## Arabidopsis thaliana At1g27090 glycine-rich protein

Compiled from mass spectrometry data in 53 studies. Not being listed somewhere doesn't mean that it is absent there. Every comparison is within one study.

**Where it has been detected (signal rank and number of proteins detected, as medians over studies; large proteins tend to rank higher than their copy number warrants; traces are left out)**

- mature pollen: rank 200 of 3700 (1 study)
- embryo: rank 250 of 1900 (1 study)
- cell suspension culture: rank 1200 of 4800 (1 study)
- shoot: rank 1200 of 3700 (3 studies, 770 to 2200)
- seedling: rank 1300 of 3900 (18 studies, middle half 890 to 1600)
- cultured cells: rank 1300 of 3500 (3 studies, 1200 to 1400)
- whole plant: rank 1600 of 4600 (5 studies, 940 to 2100)
- leaf: rank 1300 of 2600 (10 studies, middle half 860 to 1600)
- seedling (Arabidopsis thaliana with Actinacidiphila cocklensis): rank 1300 of 2400 (1 study)
- seedling (Arabidopsis thaliana with Actinacidiphila bryophytorum): rank 1400 of 2400 (1 study)
- root: rank 2600 of 7100 (4 studies, 1100 to 4500)
- leaf epidermis (Arabidopsis thaliana with Fusarium graminearum): rank 1900 of 3600 (1 study)
- leaf epidermis: rank 2000 of 3700 (1 study)
- rosette: rank 2600 of 3800 (3 studies, 1100 to 2800)
- seed: rank 4600 of 7800 (1 study)

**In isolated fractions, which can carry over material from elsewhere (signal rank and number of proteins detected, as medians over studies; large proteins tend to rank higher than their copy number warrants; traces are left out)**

- leaf, cell wall: rank 150 of 2300 (1 study)
- root, plasma membrane: rank 250 of 4800 (1 study)
- cell suspension culture, soluble fraction: rank 820 of 6000 (1 study)
- chloroplasts: rank 820 of 3700 (1 study)
- cultured cells, clathrin-coated vesicles: rank 820 of 3400 (1 study)

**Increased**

- 6-day-old Arabidopsis thaliana Col-0 seedlings | lincomycin vs untreated, in Col-0 | 1.8× (n=3)

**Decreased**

- seeds of Arabidopsis thaliana accession Cvi-0 vs seeds of Arabidopsis thaliana accession Col-0 | Cvi-0 vs Col-0, imbibed seeds, monosomal fraction | 2.3× (n=3)
- seeds of Arabidopsis thaliana accession Cvi-0 vs seeds of Arabidopsis thaliana accession Col-0 | Cvi-0 vs Col-0, imbibed seeds, polysomal fraction | 7.6× (n=3)
- seedlings of Arabidopsis thaliana Col-0 | 150 mM NaCl for 2 days vs untreated, in Col-0 | 1.7× (n=3)
- Arabidopsis thaliana cell suspension cultures | light-grown vs dark-grown | 1.9× (n=4)
- Arabidopsis thaliana Col-0 plants | carbon starvation vs control with carbon | 3× (n=4)
- Arabidopsis thaliana Col-0 plants | nitrogen starvation vs control with nitrogen | 2× (n=4)
- Arabidopsis thaliana plants | carbon starvation vs control with carbon, in atg5 knockout | 1.8× (n=4)
- Arabidopsis thaliana plants | nitrogen starvation vs control with nitrogen, in atg5 knockout | 1.8× (n=4); this study has 4 more such comparisons